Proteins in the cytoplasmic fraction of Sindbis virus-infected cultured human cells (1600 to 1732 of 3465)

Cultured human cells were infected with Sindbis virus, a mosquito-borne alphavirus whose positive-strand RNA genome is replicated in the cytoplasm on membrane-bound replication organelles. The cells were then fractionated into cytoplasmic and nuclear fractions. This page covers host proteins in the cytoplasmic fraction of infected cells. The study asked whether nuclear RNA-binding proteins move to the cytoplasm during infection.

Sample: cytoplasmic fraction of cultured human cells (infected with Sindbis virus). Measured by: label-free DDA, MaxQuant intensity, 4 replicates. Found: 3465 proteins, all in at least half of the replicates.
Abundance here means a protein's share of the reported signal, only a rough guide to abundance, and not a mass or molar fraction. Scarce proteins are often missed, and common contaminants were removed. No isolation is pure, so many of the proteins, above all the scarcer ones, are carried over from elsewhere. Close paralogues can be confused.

{"gene": "EXOC2", "accession": "Q96KP1", "share (ppm)": 48, "found in": "4/4", "annotated in": "midbody and midbody ring"}
{"gene": "PPP1R12A", "accession": "O14974", "share (ppm)": 48, "found in": "4/4", "annotated in": "cytoplasm and cytoskeleton"}
{"gene": "RNASEH2A", "accession": "O75792", "share (ppm)": 48, "found in": "4/4", "annotated in": "nucleus"}
{"gene": "LYPLA2", "accession": "O95372", "share (ppm)": 48, "found in": "4/4", "annotated in": "cytoplasm"}
{"gene": "ACTR1B", "accession": "P42025", "share (ppm)": 47, "found in": "4/4", "annotated in": "cytoplasm and cytoskeleton"}
{"gene": "INF2", "accession": "Q27J81", "share (ppm)": 47, "found in": "4/4", "annotated in": "cytoplasm and perinuclear region"}
{"gene": "OSBPL8", "accession": "Q9BZF1", "share (ppm)": 47, "found in": "4/4", "annotated in": "endoplasmic reticulum and nucleus"}
{"gene": "CHCHD3", "accession": "Q9NX63", "share (ppm)": 47, "found in": "4/4", "annotated in": "mitochondrion and cytoplasm"}
{"gene": "MRPS9", "accession": "P82933", "share (ppm)": 47, "found in": "4/4", "annotated in": "mitochondrion"}
{"gene": "OSBP", "accession": "P22059", "share (ppm)": 47, "found in": "4/4", "annotated in": "cytoplasm and cytosol"}
{"gene": "CLIP1", "accession": "P30622", "share (ppm)": 47, "found in": "4/4", "annotated in": "cytoplasm and cytoskeleton"}
{"gene": "RSU1", "accession": "Q15404", "share (ppm)": 47, "found in": "4/4", "annotated in": ""}
{"gene": "PRPS2", "accession": "P11908", "share (ppm)": 47, "found in": "4/4", "annotated in": ""}
{"gene": "PPP1CB", "accession": "P62140", "share (ppm)": 47, "found in": "4/4", "annotated in": "cytoplasm and nucleus"}
{"gene": "STX12", "accession": "Q86Y82", "share (ppm)": 47, "found in": "4/4", "annotated in": "endosome membrane and Golgi"}
{"gene": "CBFB", "accession": "Q13951", "share (ppm)": 47, "found in": "4/4", "annotated in": "nucleus"}
{"gene": "ARFIP1", "accession": "P53367", "share (ppm)": 47, "found in": "4/4", "annotated in": "Golgi"}
{"gene": "ALDH16A1", "accession": "Q8IZ83", "share (ppm)": 47, "found in": "4/4", "annotated in": ""}
{"gene": "ATXN10", "accession": "Q9UBB4", "share (ppm)": 47, "found in": "4/4", "annotated in": "cytoplasm and perinuclear region"}
{"gene": "NDRG3", "accession": "Q9UGV2", "share (ppm)": 47, "found in": "4/4", "annotated in": ""}
{"gene": "IFT25", "accession": "Q9Y547", "share (ppm)": 46, "found in": "4/4", "annotated in": "cell projection and cilium"}
{"gene": "MRPS23", "accession": "Q9Y3D9", "share (ppm)": 46, "found in": "4/4", "annotated in": "mitochondrion"}
{"gene": "RABL6", "accession": "Q3YEC7", "share (ppm)": 46, "found in": "4/4", "annotated in": "cytoplasm and nucleus"}
{"gene": "EFHD2", "accession": "Q96C19", "share (ppm)": 46, "found in": "4/4", "annotated in": "membrane raft"}
{"gene": "TRMT112", "accession": "Q9UI30", "share (ppm)": 46, "found in": "4/4", "annotated in": "nucleus and nucleoplasm"}
{"gene": "CC2D1A", "accession": "Q6P1N0", "share (ppm)": 46, "found in": "4/4", "annotated in": "cytoplasm and nucleus"}
{"gene": "OGFR", "accession": "Q9NZT2", "share (ppm)": 46, "found in": "4/4", "annotated in": "cytoplasm and nucleus"}
{"gene": "ATXN2", "accession": "Q99700", "share (ppm)": 46, "found in": "4/4", "annotated in": "cytoplasm"}
{"gene": "SMU1", "accession": "Q2TAY7", "share (ppm)": 46, "found in": "4/4", "annotated in": "cytoplasm and nucleus"}
{"gene": "IDH3G", "accession": "P51553", "share (ppm)": 46, "found in": "4/4", "annotated in": "mitochondrion"}
{"gene": "CELF1", "accession": "Q92879", "share (ppm)": 46, "found in": "4/4", "annotated in": "nucleus and cytoplasm"}
{"gene": "LYPLA1", "accession": "O75608", "share (ppm)": 46, "found in": "4/4", "annotated in": "cytoplasm and cell membrane"}
{"gene": "TBC1D13", "accession": "Q9NVG8", "share (ppm)": 46, "found in": "4/4", "annotated in": "membrane and cytoplasm"}
{"gene": "GTF3C4", "accession": "Q9UKN8", "share (ppm)": 46, "found in": "4/4", "annotated in": "nucleus"}
{"gene": "ZNF281", "accession": "Q9Y2X9", "share (ppm)": 46, "found in": "3/4", "annotated in": "nucleus"}
{"gene": "APPL1", "accession": "Q9UKG1", "share (ppm)": 46, "found in": "4/4", "annotated in": "early endosome membrane and nucleus"}
{"gene": "SDF2L1", "accession": "Q9HCN8", "share (ppm)": 45, "found in": "4/4", "annotated in": "endoplasmic reticulum"}
{"gene": "NDUFB10", "accession": "O96000", "share (ppm)": 45, "found in": "4/4", "annotated in": "mitochondrion"}
{"gene": "CLPX", "accession": "O76031", "share (ppm)": 45, "found in": "4/4", "annotated in": "mitochondrion"}
{"gene": "DCTPP1", "accession": "Q9H773", "share (ppm)": 45, "found in": "4/4", "annotated in": "mitochondrion and nucleus"}
{"gene": "MRPS7", "accession": "Q9Y2R9", "share (ppm)": 45, "found in": "4/4", "annotated in": "mitochondrion"}
{"gene": "GNL3", "accession": "Q9BVP2", "share (ppm)": 45, "found in": "4/4", "annotated in": "nucleus and nucleolus"}
{"gene": "CSRP2", "accession": "Q16527", "share (ppm)": 45, "found in": "4/4", "annotated in": "nucleus"}
{"gene": "CMAS", "accession": "Q8NFW8", "share (ppm)": 45, "found in": "4/4", "annotated in": "nucleus"}
{"gene": "PIGS", "accession": "Q96S52", "share (ppm)": 45, "found in": "4/4", "annotated in": "endoplasmic reticulum"}
{"gene": "CAB39", "accession": "Q9Y376", "share (ppm)": 45, "found in": "4/4", "annotated in": "cytoplasm"}
{"gene": "PPP1R14B", "accession": "Q96C90", "share (ppm)": 45, "found in": "4/4", "annotated in": "cytoplasm"}
{"gene": "CRK", "accession": "P46108", "share (ppm)": 45, "found in": "4/4", "annotated in": "cytoplasm and cell membrane"}
{"gene": "PNPO", "accession": "Q9NVS9", "share (ppm)": 45, "found in": "4/4", "annotated in": ""}
{"gene": "TMA7", "accession": "Q9Y2S6", "share (ppm)": 45, "found in": "4/4", "annotated in": ""}
{"gene": "AGPAT1", "accession": "Q99943", "share (ppm)": 44, "found in": "4/4", "annotated in": "endoplasmic reticulum"}
{"gene": "MRPL49", "accession": "Q13405", "share (ppm)": 44, "found in": "4/4", "annotated in": "mitochondrion"}
{"gene": "HSDL2", "accession": "Q6YN16", "share (ppm)": 44, "found in": "4/4", "annotated in": "peroxisome and mitochondrion"}
{"gene": "ATP6V1H", "accession": "Q9UI12", "share (ppm)": 44, "found in": "4/4", "annotated in": "cytoplasmic vesicle and clathrin-coated vesicle membrane"}
{"gene": "FANCI", "accession": "Q9NVI1", "share (ppm)": 44, "found in": "4/4", "annotated in": "nucleus and cytoplasm"}
{"gene": "CIAO2B", "accession": "Q9Y3D0", "share (ppm)": 44, "found in": "4/4", "annotated in": "nucleus and cytoplasm"}
{"gene": "BOP1", "accession": "Q14137", "share (ppm)": 44, "found in": "4/4", "annotated in": "nucleus and nucleolus"}
{"gene": "SCRIB", "accession": "Q14160", "share (ppm)": 44, "found in": "4/4", "annotated in": "cell membrane and cell junction"}
{"gene": "DYNLL1", "accession": "P63167", "share (ppm)": 44, "found in": "4/4", "annotated in": "cytoplasm and cytoskeleton"}
{"gene": "SYPL1", "accession": "Q16563", "share (ppm)": 44, "found in": "4/4", "annotated in": "cytoplasmic vesicle membrane and melanosome"}
{"gene": "NDUFAF2", "accession": "Q8N183", "share (ppm)": 44, "found in": "4/4", "annotated in": "mitochondrion"}
{"gene": "PAK4", "accession": "O96013", "share (ppm)": 44, "found in": "4/4", "annotated in": "cytoplasm"}
{"gene": "SMARCA5", "accession": "O60264", "share (ppm)": 44, "found in": "4/4", "annotated in": "nucleus and chromosome"}
{"gene": "ENO2", "accession": "P09104", "share (ppm)": 44, "found in": "4/4", "annotated in": "cytoplasm and cell membrane"}
{"gene": "PRPF4", "accession": "O43172", "share (ppm)": 44, "found in": "4/4", "annotated in": "nucleus"}
{"gene": "MYL1/MYL3", "accession": "P05976", "share (ppm)": 44, "found in": "4/4", "annotated in": ""}
{"gene": "RTCA", "accession": "O00442", "share (ppm)": 43, "found in": "4/4", "annotated in": "nucleus and nucleoplasm"}
{"gene": "PDE12", "accession": "Q6L8Q7", "share (ppm)": 43, "found in": "4/4", "annotated in": "mitochondrion"}
{"gene": "PGP", "accession": "A6NDG6", "share (ppm)": 43, "found in": "4/4", "annotated in": ""}
{"gene": "CASP3", "accession": "P42574", "share (ppm)": 43, "found in": "4/4", "annotated in": "cytoplasm"}
{"gene": "CLPTM1", "accession": "O96005", "share (ppm)": 43, "found in": "4/4", "annotated in": "membrane"}
{"gene": "SEC11A", "accession": "P67812", "share (ppm)": 43, "found in": "4/4", "annotated in": "endoplasmic reticulum"}
{"gene": "PHC1", "accession": "P78364", "share (ppm)": 43, "found in": "3/4", "annotated in": "nucleus"}
{"gene": "CARS1", "accession": "P49589", "share (ppm)": 43, "found in": "4/4", "annotated in": "cytoplasm"}
{"gene": "RHEB", "accession": "Q15382", "share (ppm)": 43, "found in": "4/4", "annotated in": "endomembrane system and lysosome"}
{"gene": "NPTN", "accession": "Q9Y639", "share (ppm)": 43, "found in": "4/4", "annotated in": "cell membrane and postsynaptic density"}
{"gene": "ELP3", "accession": "Q9H9T3", "share (ppm)": 43, "found in": "4/4", "annotated in": "cytoplasm and nucleus"}
{"gene": "CERS2", "accession": "Q96G23", "share (ppm)": 43, "found in": "4/4", "annotated in": "endoplasmic reticulum"}
{"gene": "GPD2", "accession": "P43304", "share (ppm)": 43, "found in": "4/4", "annotated in": "mitochondrion"}
{"gene": "IPO8", "accession": "O15397", "share (ppm)": 43, "found in": "4/4", "annotated in": "cytoplasm and nucleus"}
{"gene": "USP11", "accession": "P51784", "share (ppm)": 43, "found in": "4/4", "annotated in": "nucleus and cytoplasm"}
{"gene": "NELFA", "accession": "Q9H3P2", "share (ppm)": 43, "found in": "4/4", "annotated in": "nucleus"}
{"gene": "PSMG1", "accession": "O95456", "share (ppm)": 43, "found in": "4/4", "annotated in": "cytoplasm and endoplasmic reticulum"}
{"gene": "GK/GK3", "accession": "P32189", "share (ppm)": 43, "found in": "4/4", "annotated in": "mitochondrion and nucleus"}
{"gene": "CAMK1", "accession": "Q14012", "share (ppm)": 42, "found in": "4/4", "annotated in": "cytoplasm and nucleus"}
{"gene": "NDUFAB1", "accession": "O14561", "share (ppm)": 42, "found in": "4/4", "annotated in": "mitochondrion"}
{"gene": "PPIL4", "accession": "Q8WUA2", "share (ppm)": 42, "found in": "4/4", "annotated in": "nucleus"}
{"gene": "MRPL19", "accession": "P49406", "share (ppm)": 42, "found in": "4/4", "annotated in": "mitochondrion"}
{"gene": "MRPS35", "accession": "P82673", "share (ppm)": 42, "found in": "4/4", "annotated in": "mitochondrion"}
{"gene": "MGST1", "accession": "P10620", "share (ppm)": 42, "found in": "4/4", "annotated in": "endoplasmic reticulum and mitochondrion"}
{"gene": "LIG3", "accession": "P49916", "share (ppm)": 42, "found in": "4/4", "annotated in": "mitochondrion and nucleus"}
{"gene": "OGA", "accession": "O60502", "share (ppm)": 42, "found in": "4/4", "annotated in": "nucleus and cytoplasm"}
{"gene": "ARIH1", "accession": "Q9Y4X5", "share (ppm)": 42, "found in": "4/4", "annotated in": "cytoplasm and nucleus"}
{"gene": "NDUFV3", "accession": "P56181", "share (ppm)": 42, "found in": "4/4", "annotated in": "mitochondrion"}
{"gene": "ATOX1", "accession": "O00244", "share (ppm)": 42, "found in": "4/4", "annotated in": ""}
{"gene": "TRA2B", "accession": "P62995", "share (ppm)": 42, "found in": "4/4", "annotated in": "nucleus"}
{"gene": "CCAR1", "accession": "Q8IX12", "share (ppm)": 42, "found in": "4/4", "annotated in": "cytoplasm and perinuclear region"}
{"gene": "WDR82", "accession": "Q6UXN9", "share (ppm)": 42, "found in": "4/4", "annotated in": "nucleus and chromosome"}
{"gene": "TP53BP1", "accession": "Q12888", "share (ppm)": 42, "found in": "4/4", "annotated in": "nucleus and chromosome"}
{"gene": "RPS27L", "accession": "Q71UM5", "share (ppm)": 42, "found in": "4/4", "annotated in": ""}
{"gene": "POLA2", "accession": "Q14181", "share (ppm)": 41, "found in": "4/4", "annotated in": "nucleus"}
{"gene": "NUDCD3", "accession": "Q8IVD9", "share (ppm)": 41, "found in": "4/4", "annotated in": ""}
{"gene": "SCIN", "accession": "Q9Y6U3", "share (ppm)": 41, "found in": "4/4", "annotated in": "cytoplasm and cytoskeleton"}
{"gene": "PANK4", "accession": "Q9NVE7", "share (ppm)": 41, "found in": "4/4", "annotated in": "cytoplasm"}
{"gene": "DHX38", "accession": "Q92620", "share (ppm)": 41, "found in": "4/4", "annotated in": "nucleus"}
{"gene": "SAR1B", "accession": "Q9Y6B6", "share (ppm)": 41, "found in": "4/4", "annotated in": "endoplasmic reticulum and Golgi"}
{"gene": "AARS2", "accession": "Q5JTZ9", "share (ppm)": 41, "found in": "4/4", "annotated in": "mitochondrion"}
{"gene": "MON2", "accession": "Q7Z3U7", "share (ppm)": 41, "found in": "4/4", "annotated in": "early endosome membrane"}
{"gene": "ATP5F1EP2/ATP5F1E", "accession": "Q5VTU8", "share (ppm)": 41, "found in": "4/4", "annotated in": "mitochondrion"}
{"gene": "CTR9", "accession": "Q6PD62", "share (ppm)": 41, "found in": "4/4", "annotated in": "nucleus"}
{"gene": "HIBADH", "accession": "P31937", "share (ppm)": 41, "found in": "4/4", "annotated in": "mitochondrion"}
{"gene": "CKS1B", "accession": "P61024", "share (ppm)": 41, "found in": "4/4", "annotated in": ""}
{"gene": "ANXA1", "accession": "P04083", "share (ppm)": 41, "found in": "4/4", "annotated in": "nucleus and cytoplasm"}
{"gene": "TBCD", "accession": "Q9BTW9", "share (ppm)": 40, "found in": "4/4", "annotated in": "cell junction and tight junction"}
{"gene": "PRIM1", "accession": "P49642", "share (ppm)": 40, "found in": "4/4", "annotated in": ""}
{"gene": "PPM1F", "accession": "P49593", "share (ppm)": 40, "found in": "4/4", "annotated in": ""}
{"gene": "CLPB", "accession": "Q9H078", "share (ppm)": 40, "found in": "4/4", "annotated in": "mitochondrion"}
{"gene": "HMGA2", "accession": "P52926", "share (ppm)": 40, "found in": "4/4", "annotated in": "nucleus"}
{"gene": "RBM25", "accession": "P49756", "share (ppm)": 40, "found in": "4/4", "annotated in": "nucleus and cytoplasm"}
{"gene": "CAPN1", "accession": "P07384", "share (ppm)": 40, "found in": "4/4", "annotated in": "cytoplasm and cell membrane"}
{"gene": "NEB", "accession": "P20929", "share (ppm)": 40, "found in": "3/4", "annotated in": "cytoplasm and myofibril"}
{"gene": "OGT", "accession": "O15294", "share (ppm)": 40, "found in": "4/4", "annotated in": "nucleus and cytoplasm"}
{"gene": "ALG5", "accession": "Q9Y673", "share (ppm)": 40, "found in": "4/4", "annotated in": "endoplasmic reticulum"}
{"gene": "MRPL46", "accession": "Q9H2W6", "share (ppm)": 40, "found in": "4/4", "annotated in": "mitochondrion"}
{"gene": "SUPV3L1", "accession": "Q8IYB8", "share (ppm)": 40, "found in": "4/4", "annotated in": "nucleus and mitochondrion"}
{"gene": "PDXDC1", "accession": "Q6P996", "share (ppm)": 40, "found in": "4/4", "annotated in": ""}
{"gene": "MOB1A/MOB1B", "accession": "Q9H8S9", "share (ppm)": 40, "found in": "4/4", "annotated in": ""}
{"gene": "POLR3C", "accession": "Q9BUI4", "share (ppm)": 40, "found in": "4/4", "annotated in": "nucleus"}
{"gene": "ABI1", "accession": "Q8IZP0", "share (ppm)": 40, "found in": "4/4", "annotated in": "cytoplasm and nucleus"}
{"gene": "CDC27", "accession": "P30260", "share (ppm)": 40, "found in": "4/4", "annotated in": "nucleus and cytoplasm"}
{"gene": "LGALS3", "accession": "P17931", "share (ppm)": 40, "found in": "4/4", "annotated in": "cytoplasm and nucleus"}
{"gene": "OSGEP", "accession": "Q9NPF4", "share (ppm)": 40, "found in": "4/4", "annotated in": "cytoplasm and nucleus"}
{"gene": "NELFE", "accession": "P18615", "share (ppm)": 40, "found in": "4/4", "annotated in": "nucleus and chromosome"}